**yheO, Uncharacterized protein YheO, Escherichia coli [P64624]**

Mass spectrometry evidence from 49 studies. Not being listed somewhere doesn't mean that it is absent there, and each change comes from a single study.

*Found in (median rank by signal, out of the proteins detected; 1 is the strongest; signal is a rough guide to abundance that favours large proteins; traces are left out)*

cultured cells (Escherichia coli with Escherichia phage hildybeyeler) | no. 780 of 2400 (1 study)
biofilm | no. 840 of 2400 (1 study)
cultured cells (Escherichia coli with Escherichia virus T7) | no. 1100 of 2700 (1 study)
cultured cells | no. 980 of 1900 (43 studies, middle half 900 to 1100)
cultured cells (Escherichia coli with Eggerthella lenta) | no. 900 of 1300 (1 study)

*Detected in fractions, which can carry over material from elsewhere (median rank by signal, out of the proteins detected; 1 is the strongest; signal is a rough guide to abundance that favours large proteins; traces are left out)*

cultured cells, membrane vesicles | no. 410 of 1500 (1 study)
cultured cells, membrane vesicles, gradient fraction 8 | no. 480 of 2000 (1 study)
cultured cells, soluble high molecular weight fraction | no. 500 of 1800 (1 study)

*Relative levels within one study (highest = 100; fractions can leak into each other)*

fractions of cultured cells: membrane vesicles, gradient fraction 8 100, membrane vesicles 91, membrane vesicles, gradient fraction 7 79, membrane vesicles, gradient fraction 10 77, down to membrane vesicles, gradient fraction 3 42

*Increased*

exponential phase vs lag phase [Escherichia coli K-12 DH5α cells grown in M9LB medium]: 1.3-fold (n=3)
sdsR deletion vs wild type [Escherichia coli K-12 MG1655 cells grown in Gutnick minimal medium and nitrogen-starved for 24 h]: 1.4-fold (n=3)
0.45 mM glyphosate from start (chronic) vs vehicle control [Escherichia coli K-12 MG1655 cultures in minimal medium]: 1.9-fold (n=3)
0.95 mM glyphosate from start (chronic) vs vehicle control [Escherichia coli K-12 MG1655 cultures in minimal medium]: 2.7-fold (n=3)
EPEC-2 infection (2 h) vs uninfected [human SNU-C5 colorectal cancer cells]: 5.4-fold (n=2)
EPEC-1 TirAA infection (2 h) vs uninfected [human SNU-C5 colorectal cancer cells]: 6.8-fold (n=2)

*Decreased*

dnaKJ deletion vs wild type [Escherichia coli MG1655 cells grown in LB]: 1.9-fold (n=2)
editing-deficient IleRS vs wild-type IleRS, both with clpB deletion and valine added [Escherichia coli K-12 cells]: 1.6-fold (n=4)
editing-deficient IleRS vs wild-type IleRS, both with clpB deletion and norvaline added [Escherichia coli K-12 cells]: 1.8-fold (n=4)
valine added vs no addition, editing-deficient IleRS with clpB deletion [Escherichia coli K-12 cells]: 1.5-fold (n=4)
norvaline added vs no addition, editing-deficient IleRS with clpB deletion [Escherichia coli K-12 cells]: 1.5-fold (n=4)
lon E240K suppressor vs rnpA49 parent, both at 40 C [Escherichia coli K-12 MG1655 cultures]: 1.4-fold (n=2)
5x rnpA49 amplification vs rnpA49 parent, both at 40 C [Escherichia coli K-12 MG1655 cultures]: 1.6-fold (n=2)